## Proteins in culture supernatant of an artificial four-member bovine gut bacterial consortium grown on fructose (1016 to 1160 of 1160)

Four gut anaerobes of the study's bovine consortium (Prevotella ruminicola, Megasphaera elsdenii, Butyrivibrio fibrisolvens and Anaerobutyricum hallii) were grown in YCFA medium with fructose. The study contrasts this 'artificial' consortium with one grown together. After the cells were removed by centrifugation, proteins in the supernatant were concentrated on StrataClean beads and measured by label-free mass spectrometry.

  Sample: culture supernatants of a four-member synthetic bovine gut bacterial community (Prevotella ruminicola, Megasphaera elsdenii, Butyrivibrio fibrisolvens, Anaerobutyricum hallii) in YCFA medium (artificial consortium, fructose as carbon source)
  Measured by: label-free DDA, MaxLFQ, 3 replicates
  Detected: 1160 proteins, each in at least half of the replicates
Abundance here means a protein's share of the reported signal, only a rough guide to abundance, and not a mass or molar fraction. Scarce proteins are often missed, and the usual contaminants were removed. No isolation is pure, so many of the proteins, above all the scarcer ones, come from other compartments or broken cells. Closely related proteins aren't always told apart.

rank,id,protein,organism,share (ppm)
1016,WP_013064703.1,hypothetical protein,Prevotella ruminicola,92
1017,WP_013064429.1,DNA-directed RNA polymerase subunit beta',Prevotella ruminicola,92
1018,SHI29299.1,tRNA nucleotidyltransferase (CCA-adding enzyme),Butyrivibrio fibrisolvens,92
1019,WP_013063167.1,OmpH family outer membrane protein,,91
1020,AVO74625.1,30S ribosomal protein S4,Megasphaera elsdenii,91
1021,AVO75437.1,IMP cyclohydrolase,Megasphaera elsdenii,90
1022,SHH94243.1,"Predicted component of the ribosome quality control (RQC) complex, YloA/Tae2 family, contains fibronectin-binding (FbpA) and DUF814 domains",Butyrivibrio fibrisolvens,90
1023,SHI40075.1,Flavodoxin,Butyrivibrio fibrisolvens,90
1024,WP_028902366.1,30S ribosomal protein S5,,90
1025,AVO73835.1,Lrp/AsnC family transcriptional regulator,Megasphaera elsdenii,89
1026,SHI90143.1,peptide deformylase,Butyrivibrio fibrisolvens,89
1027,SHI52949.1,HDIG domain-containing protein/prepilin-type processing-associated H-X9-DG domain-containing protein,Butyrivibrio fibrisolvens,89
1028,WP_013063102.1,hypothetical protein,Prevotella ruminicola,89
1029,WP_013063130.1,M48 family metallopeptidase,Prevotella ruminicola,89
1030,SHI15803.1,hypothetical protein SAMN02745229_01746,Butyrivibrio fibrisolvens,89
1031,WP_013063358.1,chain-length determining protein,Prevotella ruminicola,89
1032,SHH04764.1,"iron (metal) dependent repressor, DtxR family",Butyrivibrio fibrisolvens,89
1033,SHI52903.1,beta-glucosidase,Butyrivibrio fibrisolvens,88
1034,WP_013064138.1,alpha-glucan family phosphorylase,Prevotella ruminicola,88
1035,WP_143040081.1,TolC family protein,Prevotella ruminicola,88
1036,SHI15188.1,"DNA-binding transcriptional regulator, MarR family",Butyrivibrio fibrisolvens,88
1037,WP_041386238.1,TonB-dependent receptor,Prevotella ruminicola,88
1038,WP_013063890.1,adenylate kinase,,87
1039,SHI18241.1,Putative aminopeptidase FrvX,Butyrivibrio fibrisolvens,87
1040,SHI31365.1,GDSL-like Lipase/Acylhydrolase,Butyrivibrio fibrisolvens,87
1041,SHH90585.1,4-methyl-5(b-hydroxyethyl)-thiazole monophosphate biosynthesis,Butyrivibrio fibrisolvens,86
1042,SHH56011.1,trk system potassium uptake protein TrkA,Butyrivibrio fibrisolvens,86
1043,WP_033151027.1,ATP-dependent Clp protease ATP-binding subunit ClpX,,86
1044,WP_013064279.1,methionine adenosyltransferase,,86
1045,WP_013064376.1,glycoside hydrolase family 97 protein,Prevotella ruminicola,86
1046,WP_028907269.1,alanine--tRNA ligase,,86
1047,SHI53408.1,F-type H+-transporting ATPase subunit b,Butyrivibrio fibrisolvens,85
1048,WP_013065401.1,glycoside hydrolase family 5 protein,Prevotella ruminicola,85
1049,WP_041385948.1,DUF4981 domain-containing protein,Prevotella ruminicola,84
1050,WP_041385587.1,C1 family peptidase,,83
1051,SHH89259.1,putative multiple sugar transport system ATP-binding protein,Butyrivibrio fibrisolvens,83
1052,SHI29737.1,alpha-L-fucosidase,Butyrivibrio fibrisolvens,82
1053,SHH69940.1,carboxynorspermidine decarboxylase,Butyrivibrio fibrisolvens,82
1054,SHI27696.1,phosphoribosylaminoimidazole-succinocarboxamide synthase,Butyrivibrio fibrisolvens,82
1055,WP_013063674.1,DUF5110 domain-containing protein,Prevotella ruminicola,82
1056,SHH90846.1,Cytidine and deoxycytidylate deaminase zinc-binding region,Butyrivibrio fibrisolvens,82
1057,SHI49161.1,"DNA-binding transcriptional regulator, MarR family",Butyrivibrio fibrisolvens,81
1058,WP_013064398.1,zinc-binding alcohol dehydrogenase family protein,Prevotella ruminicola,81
1059,SHH85822.1,Lysophospholipase L1,Butyrivibrio fibrisolvens,79
1060,WP_143040163.1,LysM peptidoglycan-binding domain-containing protein,,79
1061,SHI39675.1,Formiminotetrahydrofolate cyclodeaminase,Butyrivibrio fibrisolvens,79
1062,SHI18848.1,nicotinate-nucleotide--dimethylbenzimidazole phosphoribosyltransferase,Butyrivibrio fibrisolvens,78
1063,WP_013065337.1,TolC family protein,,78
1064,SHI13875.1,CTP synthase,Butyrivibrio fibrisolvens,78
1065,WP_013063841.1,F0F1 ATP synthase subunit alpha,,77
1066,WP_013063507.1,beta-glycosidase,Prevotella ruminicola,77
1067,SHI38237.1,4-O-beta-D-mannosyl-D-glucose phosphorylase,Butyrivibrio fibrisolvens,76
1068,WP_033151381.1,galactose mutarotase,,74
1069,AVO74910.1,ribose 5-phosphate isomerase B,Megasphaera elsdenii,74
1070,SHH56267.1,"tripartite ATP-independent transporter solute receptor, DctP family",Butyrivibrio fibrisolvens,74
1071,SHH70181.1,NAD+ diphosphatase,Butyrivibrio fibrisolvens,72
1072,SHH92857.1,hypothetical protein SAMN02745229_01197,Butyrivibrio fibrisolvens,72
1073,SHI45981.1,"Sugar kinase of the NBD/HSP70 family, may contain an N-terminal HTH domain",Butyrivibrio fibrisolvens,72
1074,SHH88629.1,peptidase T,Butyrivibrio fibrisolvens,71
1075,SHI15336.1,chemotaxis protein CheC,Butyrivibrio fibrisolvens,71
1076,SHI38707.1,maltose alpha-D-glucosyltransferase/ alpha-amylase,Butyrivibrio fibrisolvens,70
1077,WP_041386306.1,LruC domain-containing protein,Prevotella ruminicola,70
1078,SHI18809.1,Histidinol-phosphate/aromatic aminotransferase or cobyric acid decarboxylase,Butyrivibrio fibrisolvens,70
1079,WP_143040039.1,SusC/RagA family TonB-linked outer membrane protein,Prevotella ruminicola,70
1080,AVO73591.1,glutamate--tRNA ligase,Megasphaera elsdenii,70
1081,SHI77902.1,F-type H+-transporting ATPase subunit beta,Butyrivibrio fibrisolvens,70
1082,WP_013063883.1,RagB/SusD family nutrient uptake outer membrane protein,Prevotella ruminicola,70
1083,AVO74439.1,30S ribosomal protein S5,Megasphaera elsdenii,69
1084,AVO73590.1,cysteine--tRNA ligase,Megasphaera elsdenii,69
1085,SHH43655.1,GTP-binding protein LepA,Butyrivibrio fibrisolvens,69
1086,WP_013064519.1,preprotein translocase subunit SecA,,69
1087,SHH13951.1,hypothetical protein SAMN02745229_00333,Butyrivibrio fibrisolvens,69
1088,WP_013064936.1,co-chaperone GroES,,68
1089,WP_143040125.1,type IX secretion system outer membrane channel protein PorV,Prevotella ruminicola,68
1090,WP_013064089.1,winged helix-turn-helix domain-containing protein,Prevotella ruminicola,67
1091,SHI95531.1,Ca-activated chloride channel family protein,Butyrivibrio fibrisolvens,67
1092,AVO74089.1,elongation factor G,Megasphaera elsdenii,67
1093,WP_013064631.1,DNA gyrase subunit A,Prevotella ruminicola,66
1094,WP_143040058.1,alpha/beta hydrolase,Prevotella ruminicola,66
1095,WP_074683928.1,TonB-dependent receptor,Prevotella ruminicola,66
1096,WP_013064926.1,isoprenyl transferase,Prevotella ruminicola,66
1097,WP_013065004.1,gluconate 5-dehydrogenase,,66
1098,SHH04570.1,hypothetical protein SAMN02745229_00079,Butyrivibrio fibrisolvens,65
1099,WP_013063758.1,glutamine synthetase,Prevotella ruminicola,65
1100,WP_013064119.1,alkaline phosphatase family protein,Prevotella ruminicola,64
1101,WP_013064500.1,ATP-binding cassette domain-containing protein,,64
1102,AVO74187.1,pantoate--beta-alanine ligase,Megasphaera elsdenii,63
1103,WP_013065713.1,protoporphyrinogen oxidase,Prevotella ruminicola,63
1104,SHI94580.1,diaminopimelate decarboxylase,Butyrivibrio fibrisolvens,62
1105,WP_033151026.1,DNA helicase RecQ,,62
1106,SHI46663.1,"Uncharacterized conserved protein YgiM, contains N-terminal SH3 domain, DUF1202 family",Butyrivibrio fibrisolvens,62
1107,WP_041385473.1,S9 family peptidase,Prevotella ruminicola,62
1108,WP_013064402.1,AsnC family transcriptional regulator,,62
1109,SHJ03122.1,purine-nucleoside phosphorylase,Butyrivibrio fibrisolvens,62
1110,SHI18440.1,Enterochelin esterase,Butyrivibrio fibrisolvens,61
1111,WP_013064579.1,TolC family protein,Prevotella ruminicola,61
1112,WP_041386127.1,efflux RND transporter periplasmic adaptor subunit,Prevotella ruminicola,61
1113,SHH83731.1,hypothetical protein SAMN02745229_00947,Butyrivibrio fibrisolvens,61
1114,WP_013063184.1,cell division protein FtsZ,,60
1115,WP_013065089.1,family 20 glycosylhydrolase,Prevotella ruminicola,60
1116,WP_013063379.1,phosphoglucosamine mutase,,60
1117,SHI27026.1,large subunit ribosomal protein L22,Butyrivibrio fibrisolvens,60
1118,SHH47680.1,ribonuclease-3,Butyrivibrio fibrisolvens,59
1119,WP_143040074.1,bifunctional UDP-3-O-[3-hydroxymyristoyl] N-acetylglucosamine deacetylase/3-hydroxyacyl-ACP dehydratase,,58
1120,WP_013063092.1,F0F1 ATP synthase subunit beta,,57
1121,SHI12961.1,hydrogenase expression/formation protein HypE,Butyrivibrio fibrisolvens,56
1122,SHI59675.1,"geranylgeranyl diphosphate synthase, type II",Butyrivibrio fibrisolvens,56
1123,SHI32701.1,radical SAM additional 4Fe4S-binding SPASM domain-containing protein,Butyrivibrio fibrisolvens,55
1124,SHH68451.1,UDPglucose--hexose-1-phosphate uridylyltransferase,Butyrivibrio fibrisolvens,54
1125,SHI12876.1,ech hydrogenase subunit C,Butyrivibrio fibrisolvens,54
1126,SHI99591.1,5'-nucleotidase,Butyrivibrio fibrisolvens,54
1127,SHH12756.1,oligopeptide transport system ATP-binding protein,Butyrivibrio fibrisolvens,53
1128,WP_013065407.1,F0F1 ATP synthase subunit delta,,52
1129,WP_041386313.1,hypothetical protein,Prevotella ruminicola,52
1130,WP_013063521.1,alpha-N-arabinofuranosidase,Prevotella ruminicola,51
1131,WP_148214897.1,peptidase S41,Prevotella ruminicola,51
1132,SHI18631.1,GTP cyclohydrolase I,Butyrivibrio fibrisolvens,51
1133,WP_049769168.1,insulinase family protein,Prevotella ruminicola,50
1134,SHH88728.1,tRNA dimethylallyltransferase,Butyrivibrio fibrisolvens,49
1135,WP_013064632.1,SusC/RagA family TonB-linked outer membrane protein,Prevotella ruminicola,49
1136,SHI20696.1,thiamine biosynthesis protein ThiI,Butyrivibrio fibrisolvens,49
1137,WP_013063976.1,efflux RND transporter periplasmic adaptor subunit,Prevotella ruminicola,49
1138,WP_013063079.1,hypothetical protein,Prevotella ruminicola,49
1139,SHI28042.1,NUDIX domain-containing protein,Butyrivibrio fibrisolvens,48
1140,WP_013063775.1,peptidase S41,Prevotella ruminicola,47
1141,WP_013065397.1,cysteine--tRNA ligase,Prevotella ruminicola,46
1142,SHI31401.1,UDP-glucuronate 4-epimerase,Butyrivibrio fibrisolvens,45
1143,WP_013063955.1,SusC/RagA family TonB-linked outer membrane protein,Prevotella ruminicola,45
1144,SHI94361.1,diamine N-acetyltransferase,Butyrivibrio fibrisolvens,44
1145,WP_013064202.1,molecular chaperone HtpG,,44
1146,WP_013063473.1,alpha-galactosidase,Prevotella ruminicola,44
1147,SHH02283.1,argininosuccinate lyase,Butyrivibrio fibrisolvens,43
1148,WP_041386202.1,glycoside hydrolase family 95 protein,Prevotella ruminicola,42
1149,WP_013065680.1,TonB-dependent receptor,Prevotella ruminicola,42
1150,WP_013063003.1,isoleucine--tRNA ligase,Prevotella ruminicola,42
1151,WP_041386276.1,M13 family metallopeptidase,Prevotella ruminicola,42
1152,WP_014015309.1,acetyl-CoA hydrolase/transferase family protein,Megasphaera elsdenii,40
1153,WP_041386771.1,S9 family peptidase,Prevotella ruminicola,39
1154,SHI26280.1,hypothetical protein SAMN02745229_02550,Butyrivibrio fibrisolvens,39
1155,WP_041386412.1,TonB-dependent receptor,Prevotella ruminicola,36
1156,SHI73318.1,DNA-binding transcriptional activator of the SARP family,Butyrivibrio fibrisolvens,36
1157,WP_013064992.1,hypothetical protein,,34
1158,SHH48159.1,16S rRNA processing protein RimM,Butyrivibrio fibrisolvens,32
1159,SHI26160.1,beta-galactosidase,Butyrivibrio fibrisolvens,31
1160,WP_013063552.1,glycosyl hydrolase family 3,Prevotella ruminicola,28